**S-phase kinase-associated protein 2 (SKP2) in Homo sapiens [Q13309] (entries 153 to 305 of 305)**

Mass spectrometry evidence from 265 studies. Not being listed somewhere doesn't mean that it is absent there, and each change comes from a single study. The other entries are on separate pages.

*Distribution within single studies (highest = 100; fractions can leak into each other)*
fractions of HEK293T cells: REEP5-positive ER membrane vesicles 100, microsomes 18, whole 9

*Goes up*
human 22Rv1 prostate cancer cells vs human RWPE-1 benign prostate epithelial cells | 22Rv1 prostate cancer cells vs benign RWPE-1 cells, both in MEM | 1.8x (n=3)
embryoid bodies differentiated from human hi12 iPSCs vs human hi12 induced pluripotent stem cells | embryoid bodies vs iPSCs | 1.3x (n=3)
human HCT116 colorectal cancer cells | BRG1 knockout after 8 months vs early time point | 1.5x (n=2)
crude chromatin fraction of human HEK293 cells | heat shock vs control | 5.6x (n=3)
crude chromatin fraction of human HEK293 cells | heat shock followed by recovery vs control | 5.5x (n=3)
human HEK293T cells | MLN4924 (2 µM, 24 h) vs DMSO | 2.1x (n=3)
human HEK293T cells | MG132 vs DMSO in cysteine-free medium | 5x (n=4)
human HEK293T cells | MLN4924 vs DMSO in cysteine-free medium | 4.5x (n=4)
human HFFF-TERT fibroblasts | MG132 (from 2 h after infection) vs no MG132, in vaccinia virus infection at 12 h | 2.6x (n=3)
human hTERT-RPE-1 cells synchronised with palbociclib | 6 h (S phase) vs 0 h after release from palbociclib arrest | 1.5x (n=2)
human hTERT-RPE-1 cells synchronised with palbociclib | 10 h (G2) vs 0 h after release from palbociclib arrest | 1.8x (n=2)
human hTERT-RPE-1 cells synchronised with palbociclib | 15 h (M/early G1) vs 0 h after release from palbociclib arrest | 1.6x (n=2)
human induced pluripotent stem cells 201B7 vs human dermal fibroblasts HDF1388 in culture | iPSC 201B7 vs parental dermal fibroblasts | quantified only in iPSC (n=3)
early-stage non-small cell lung cancer tumours | squamous cell carcinoma vs adenocarcinoma | 1.9x (n=32)
early-stage non-small cell lung cancer tumours | large cell neuroendocrine carcinoma vs adenocarcinoma | 3.2x (n=10)
human MCF7 breast cancer cells | long-term estrogen-deprived (LTED) vs parental, both serum-starved and unstimulated | 1.7x (n=3)
human PaTu-8902 pancreatic cancer cells | 500 nM brequinar (24 h) vs DMSO | 1.4x (n=3)
human PaTu-8902 pancreatic cancer cells | 5 uM brequinar (24 h) vs DMSO | 1.8x (n=3)
human PaTu-8902 pancreatic cancer cells | 500 nM brequinar (7 days) vs DMSO | 1.3x (n=3)
human PaTu-8988T pancreatic cancer cells | 5 uM brequinar (24 h) vs DMSO | 1.4x (n=3)
laser-microdissected cells from formalin-fixed prostate tissue of a patient with signet ring cell carcinoma | signet ring carcinoma cells vs non-cancerous epithelial cells | quantified only in signet ring cells (n=3)
human PSN1 pancreatic cancer cells | JNJ-64619178 plus indisulam (96 h) vs DMSO | 2x (n=8)
human SK-N-BE2 neuroblastoma cells | VZV infection (30 h) vs uninfected | 2.1x (n=4)
human SW620 colorectal adenocarcinoma cells expressing HLA-A*03:01 | chemotherapy vs DMSO | 1.7x (n=3)
chromatin fraction of human U2OS ARH3 knockout cells | olaparib vs DMSO, both ARH3 knockout with 90 min H2O2 | 1.7x (n=4)

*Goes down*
human 1BR3-hTERT immortalized fibroblasts | 6 Gy irradiation (48 h) vs untreated, in PBRM1 knockout cells | 6x (n=2)
human A1847 ovarian cancer cells | thalidomide-degrader-resistant vs parental | quantified only in parental (n=4)
human A375 melanoma cells | gemcitabine plus JNK-IN-8 vs gemcitabine alone | quantified only in gemcitabine (n=3)
human A375 melanoma cells | riboflavin-deficient vs 1 µM riboflavin medium, 144 h | 2.1x (n=5)
human A431 epidermoid carcinoma cells | gefitinib (48 h) vs untreated, both with control siRNA | 1.5x (n=3)
human A431 epidermoid carcinoma cells | gefitinib (48 h) vs untreated, both with BCL6 siRNA | 1.5x (n=3)
human A549-ACE2 cells | SARS-CoV-2 infection (24 h) vs mock | 3.2x (n=4)
human acute myeloid leukaemia cells | TGS1 knockdown vs control shRNA | 2.8x (n=3)
chromatin fraction of human BLaER1 cells | 24 h after induction vs uninduced, both DMSO vehicle | 2.6x (n=3)
human BT474 breast cancer cells | 20 µM E2 vs untreated | 19x (n=4)
cultured human cells | covalent PIN1 inhibitor CL41 vs DMSO | 1.4x (n=2)
cultured human cells (FamC set) | Torin vs DMSO | 1.4x (n=4)
cultured human cells (FamC set) | Torin plus ATR inhibitor vs Torin alone | 1.5x (n=4)
human neural stem cells differentiated in culture for 14 days vs human neural stem cells in culture | 14 days of differentiation (PBS) vs undifferentiated | 2.4x (n=3)
human DU145 prostate cancer cells | menadione vs untreated | 1.8x (n=4)
embryoid bodies differentiated from human H9 embryonic stem cells vs human H9 embryonic stem cells | embryoid body differentiation vs undifferentiated stem cells | 1.4x (n=3)
human EW-24 Ewing sarcoma cells with doxycycline-inducible EWSR1-FLI1 shRNA | doxycycline-induced EWSR1-FLI1 knockdown vs untreated | 1.5x (n=3)
human EW-3 Ewing sarcoma cells with doxycycline-inducible EWSR1-ERG shRNA | doxycycline-induced EWSR1-ERG knockdown vs untreated | 2.3x (n=3)
patient-derived GNS166 glioma stem cells cultured as adherent neural stem cell cultures | 5 µM FRB44 vs untreated | quantified only in Control (n=4)
human HCT116 cells with auxin-inducible degron-tagged UPF1 | auxin-induced UPF1 depletion (15 h) vs DMSO | 2x (n=5)
human HCT116 cells with auxin-inducible degron-tagged UPF1 | auxin-induced UPF1 depletion (18 h) vs DMSO | 2.1x (n=5)
human HCT116 cells with auxin-inducible degron-tagged UPF1 | auxin-induced UPF1 depletion (24 h) vs DMSO | 2.1x (n=4)
human HEK293 cells | BI03058451 (1 µM, 24 h) vs DMSO | 2.5x (n=3)
human HEK293 cells | cycloheximide (100 µg/ml, 24 h) vs DMSO | 2.4x (n=3)
human HEK293 cells | CC-885 (1 µM, 24 h) vs DMSO | 2.2x (n=3)
human HEK293 cells | SDHA knockout vs control | 2.1x (n=3)
human HEK293 wild-type cells | hypoxia (1% O2, 1 week) vs normoxia (21% O2) | 2.8x (n=3)
human HEK cells with inducible His-tagged SPG7 | doxycycline-induced SPG7 E409Q vs uninduced (DMSO) | 1.7x (n=5)
human HEK293T cells | chronic heat stress 39 °C for 1 day vs 37 °C, Hsp90α knockout | 2.3x (n=3)
human HEK293T cells | chronic heat stress 39 °C for 1 day vs 37 °C, Hsp90β knockout | 1.8x (n=3)
CD34-positive hematopoietic stem cells from mobilized peripheral blood of healthy donors, expanded in vitro | 14 days on 2D polystyrene vs day 0 | 2x (n=4)
CD34-positive hematopoietic stem cells from mobilized peripheral blood of healthy donors, expanded in vitro | 14 days on 3D PDMS scaffolds vs day 0 | 2.7x (n=4)
human HFFF-TERT fibroblasts | vaccinia virus 18 h vs 18 h mock | 1.8x (n=3)
human HFFF-TERT fibroblasts | vaccinia virus vs mock, both with AraC for 6 h | 1.3x (n=3)
human HMC3 microglial cells | narciclasine (24 h) vs DMSO | 3.2x (n=3)
human HMC3 microglial cells | Torin2 (24 h) vs DMSO | 3x (n=3)
human HT29 colorectal cancer cells | PHD2 and GSTP1 double knockout vs control | 3.9x (n=3)
human Huh7 hepatoma cells | 10 mM FAC with copper vs untreated | 1.7x (n=4)
human Huh7.5 hepatoma cells transduced with lentivirus | dengue virus 2 infection vs mock, in empty-vector control cells | 6.7x (n=5)
NP-40-insoluble fraction of human IMR90 lung fibroblasts | replicative senescent vs proliferative | 1.9x (n=4)
NP-40-insoluble fraction of human IMR90 lung fibroblasts | replicative senescent vs proliferative, both ATP-supplemented | 1.9x (n=4)
total lysate of human IMR90 lung fibroblasts | replicative senescent vs proliferative | 1.7x (n=4)
proliferative early-passage human IMR90 lung fibroblasts | DMAG-17 (3 days) vs untreated | 3.2x (n=3)
proliferative early-passage human IMR90 lung fibroblasts | serum starvation (0.01% FBS, 1 day) vs complete medium | 4.9x (n=3)
proliferative early-passage human IMR90 lung fibroblasts | hydrogen peroxide (2 h, lysed 24 h later) vs untreated | 3.8x (n=3)
human IMR90 lung fibroblasts | replicative senescence vs proliferative cells | 1.5x (n=4)
human hiPSC-derived Ngn2-induced neurons vs human hiPSCs | Ngn2-induced neurons (18 days) vs hiPSCs | 3.7x (n=2)
H9 human embryonic stem cells differentiating into induced neurons by NGN2 induction | day 8 vs day 0 of neuronal differentiation | 1.8x (n=2)
H9 human embryonic stem cells differentiating into induced neurons by NGN2 induction | day 10 vs day 0 of neuronal differentiation | 2.1x (n=2)
H9 human embryonic stem cells differentiating into induced neurons by NGN2 induction | day 12 vs day 0 of neuronal differentiation | 2.5x (n=2)
human iPSC-derived cells carrying doxycycline-inducible NGN2, cultured feeder-free | day 7 of neuronal induction vs undifferentiated iPSCs | quantified only in iPSC (n=3)
human iPSC-derived cells carrying doxycycline-inducible NGN2, cultured feeder-free | day 14 of neuronal induction vs undifferentiated iPSCs | 4.4x (n=3)
human iPSC-derived cardiomyocytes | day 60 vs day 5 of maturation, cTnC D65A mutant | 19x (n=3)
human iPSC-derived endothelial cells vs human induced pluripotent stem cells | iPSC-derived endothelial cells (day 21) vs undifferentiated iPSCs | quantified only in iPSC (n=3)
human induced pluripotent stem cells differentiated into keratinocytes in culture | day 17 of differentiation vs day 0 | 3.1x (n=5)
human KOLF2.1J iPSCs differentiated into neurons in culture | day 10 of neuronal differentiation vs undifferentiated iPSCs | quantified only in day 0 (n=5)
human KOLF2.1J iPSCs differentiated into neurons in culture | day 14 of neuronal differentiation vs undifferentiated iPSCs | 14x (n=5)
human KOLF2.1J iPSCs differentiated into neurons in culture | day 28 of neuronal differentiation vs undifferentiated iPSCs | 13x (n=5)
human NGN3-inducible iPSC-derived neurons (NGN3m line) differentiated in culture | day 5 vs day 3 of doxycycline-induced NGN3 differentiation | quantified only in Day 3 (n=3)
human Ff-I01 iPSCs differentiated into hepatocyte-like cells in 2D culture | day 7 of differentiation vs day 0 iPSCs | 2.1x (n=3)
human Ff-I01 iPSCs differentiated into hepatocyte-like cells in 2D culture | day 9 of differentiation vs day 0 iPSCs | 1.7x (n=3)
human Ff-I01 iPSCs differentiated into hepatocyte-like cells in 2D culture | day 11 of differentiation vs day 0 iPSCs | 2.5x (n=3)
human Ff-I01 iPSCs differentiated into hepatocyte-like cells in 2D culture | day 13 of differentiation vs day 0 iPSCs | 4.2x (n=3); this study has 2 more such comparisons
NP-40-soluble proteins of human K562 cells | heat shock (0 h recovery) vs mock shock | 1.8x (n=3)
NP-40-soluble proteins of human K562 cells | heat shock (1 h recovery) vs mock shock | 1.9x (n=3)
NP-40-soluble proteins of human K562 cells | heat shock (2 h recovery) vs mock shock | 1.4x (n=3)
NP-40-soluble proteins of human K562 cells | heat shock (3 h recovery) vs mock shock | 1.5x (n=3)
immortalized human KM155C25 skeletal muscle satellite cells | differentiation day 1 (24 h) vs proliferating myoblasts (day -1) | 1.7x (n=3)
immortalized human KM155C25 skeletal muscle satellite cells | differentiation day 2 (48 h) vs proliferating myoblasts (day -1) | 1.6x (n=3)
immortalized human KM155C25 skeletal muscle satellite cells | differentiation day 3 (72 h) vs proliferating myoblasts (day -1) | 2x (n=3)
immortalized human KM155C25 skeletal muscle satellite cells | differentiation day 4 (96 h) vs proliferating myoblasts (day -1) | 2.2x (n=3)
human LUHMES cells differentiated towards neurons in culture | day 15 of differentiation vs day 0, wild type | 9.7x (n=3)
human MCF7 breast cancer cells | tamoxifen-resistant (TAMR) vs parental, both serum-starved and unstimulated | quantified only in parental 0 min (n=3)
human MDA-MB-231 breast cancer cells | CD44 siRNA knockdown vs control | 1.3x (n=3)
human MDA-MB-231 breast cancer cells | palbociclib (7 days) vs DMSO, in serum-containing medium | 4x (n=2)
human MDA-MB-231 breast cancer cells | palbociclib (7 days) vs DMSO, serum-free medium for the last 24 h | 2.5x (n=3)
human MDA-MB-231 triple-negative breast cancer cells | radioresistant vs parental (radiosensitive) | 2.4x (n=3)
Mel-167 circulating melanoma tumor cell line with doxycycline-inducible CTTN shRNA | doxycycline-induced CTTN knockdown vs uninduced | 3.3x (n=3)
human MM.1S multiple myeloma cells | palbociclib (24 h) vs DMSO | 1.8x (n=2)
human MM.1S multiple myeloma cells | YKL-06-102 (24 h) vs DMSO | 1.7x (n=2)
human MM.1S multiple myeloma cells | E14 (1 µM, 18 h) vs DMSO | 5x (n=4)
human MO3.13 oligodendroglial cell line | PMA vs untreated | 1.9x (n=3)
human NCI-H1944 lung adenocarcinoma cells | IFN-γ (24 h) vs no IFN-γ, both with negative control siRNA | 1.3x (n=3)
human NCI-H1944 lung adenocarcinoma cells | IFN-γ (48 h) vs no IFN-γ, both with negative control siRNA | 2.4x (n=3)
human NCI-H1944 lung adenocarcinoma cells | IFN-γ (24 h) vs no IFN-γ, both with PTP4A1 siRNA | 1.6x (n=3)
human NCI-H1944 lung adenocarcinoma cells | IFN-γ (48 h) vs no IFN-γ, both with PTP4A1 siRNA | 2.7x (n=3)
human NCI-H660 cells | compound T (48 h) vs DMSO | 2.3x (n=3)
human PANC-1 pancreatic carcinoma cells | vvDD-IL2 vaccinia virus infection vs mock | 1.4x (n=4)
human PANC-1 pancreatic cancer cells | RMC-7977 (168 h) vs DMSO | 2.9x (n=3)
human PC3 cells | compound T (48 h) vs DMSO | 10x (n=3)
human RD-ES Ewing sarcoma cells with doxycycline-inducible EWSR1-FLI1 shRNA | doxycycline-induced EWSR1-FLI1 knockdown vs untreated | 2.6x (n=3)
human RH-1 Ewing sarcoma cells with doxycycline-inducible EWSR1-FLI1 shRNA | doxycycline-induced EWSR1-FLI1 knockdown vs untreated | 1.7x (n=3)
human SH-SY5Y neuroblastoma cells | differentiated vs undifferentiated, wild type | 1.5x (n=3)
human SH-SY5Y neuroblastoma cells | FT671 vs DMSO, undifferentiated | 2x (n=3)
human SH-SY5Y neuroblastoma cells | differentiation for 10 days vs undifferentiated, wild type | 11x (n=3)
human pluripotent stem cells differentiating into cerebral organoids | 8 days vs 0 min of differentiation | 1.3x (n=4)
human SW1222 colorectal cancer cells | hypoxia vs normoxia, both at pH 6.4 | 5.8x (n=3)
human SW1222 colorectal cancer cells | acidic pH 6.4 vs pH 7.4, both in hypoxia | 6.3x (n=3)
human SW620 colorectal adenocarcinoma cells vs human SW480 colorectal adenocarcinoma cells | SW620 vs SW480 cells | 1.7x (n=3)
human SW620 colorectal adenocarcinoma cells | Pladienolide B (1.5 nM, 48 h) vs untreated | 1.7x (n=3)
human THP-1 cells | Semliki Forest virus infection vs mock | 1.8x (n=4)
human U251 glioblastoma cells under continuous temozolomide treatment | temozolomide for 6 days vs untreated | 2.7x (n=5)
human U251 glioblastoma cells under continuous temozolomide treatment | temozolomide for 10 days vs untreated | 2.5x (n=5)
human U251 glioblastoma cells under continuous temozolomide treatment | temozolomide for 13 days vs untreated | 1.7x (n=5)
human U2OS osteosarcoma cells | Nutlin-3a (24 h) vs DMSO, in parental cells | 4.9x (n=10)
human U2OS osteosarcoma cells | Nutlin-3a (24 h) vs DMSO, in RFX7 knock-out cells | 2.5x (n=10)
human U937 promonocytic cells | prostratin vs untreated | 1.5x (n=3)

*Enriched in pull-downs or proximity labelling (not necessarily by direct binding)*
Strep affinity pull-downs from human HEK293T cells | TwinStrep-AMPK alpha1 pull-down vs vector control pull-down | quantified only in AMPK alpha1 bait (n=3)
anti-FLAG pull-downs from human Huh7 cells | ATG7(2) pull-down vs empty vector pull-down | quantified only in ATG7(2) bait (n=3)
RNA-binding protein pull-downs from human Jurkat T cells co-incubated with EVs from RBE cells | EV RNA-tagged pull-down vs control, 1 h co-incubation | 2.3x (n=3)
ChIP pull-downs of crosslinked chromatin from human Jurkat cells | MYB ChIP vs IgG ChIP, both DMSO-treated | 4.6x (n=4)

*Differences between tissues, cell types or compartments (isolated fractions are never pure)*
Homo sapiens | foreskin fibroblasts vs H9 embryonic stem cells | 1.7x lower (n=3)
Homo sapiens HEK293F cells | nuclear fraction vs cytoplasmic fraction | 1.9x higher (n=4)
human HEK293T cells expressing cleavable epitope-tagged REEP5 | microsomes vs cell lysate | 1.9x higher (n=3)
Homo sapiens | HepG2 cells vs PH5CH hepatocytes | 1.6x lower (n=3)
Homo sapiens | HLE cells vs PH5CH hepatocytes | 4.2x lower (n=3)

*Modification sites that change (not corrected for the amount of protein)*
K404 acetylation (Q13309): human JJN3 multiple myeloma cells | KANSL2 knockout vs wild type | 1.8x lower (n=4)
S57 phosphorylation (Q13309): human pluripotent stem cells differentiating into cerebral organoids | 1 day vs 0 min of differentiation | 1.3x higher (n=4)
S64 phosphorylation (Q13309): human 59M ovarian cancer cells | CT45 siRNA vs control siRNA, untreated | 2.3x lower (n=4)
S64 phosphorylation (Q13309): human NCI-H358 lung cancer cells | MRTX1257 (24 h) vs DMSO | 2.1x lower (n=4)
S64 phosphorylation (Q13309): human MIA PaCa-2 pancreatic cancer cells | MRTX1257 (24 h) vs DMSO | 1.6x lower (n=4)
S64 phosphorylation (Q13309): human OVCAR5 ovarian cancer cells | cisplatin for 24 h vs untreated, V5-CT45 cells | 1.5x lower (n=4)
S64 phosphorylation (Q13309): human pluripotent stem cells differentiating into cerebral organoids | 1 day vs 0 min of differentiation | 1.3x higher (n=4)
S64 phosphorylation (Q13309): human U251 glioblastoma cells | 10 µM ALGERNON (72 h) vs untreated | 1.8x higher (n=4)
S72 phosphorylation (Q13309): human HEK293 cells | MK2206 Akt inhibitor vs DMSO, both with IGF1 | 2.7x lower (n=3)
S75 phosphorylation (Q13309): human Jurkat T cells | activation for 6 h vs unstimulated | 2.4x lower (n=3)
S75 phosphorylation (Q13309): human Jurkat T cells | activation for 18 h vs unstimulated | 3.2x lower (n=3)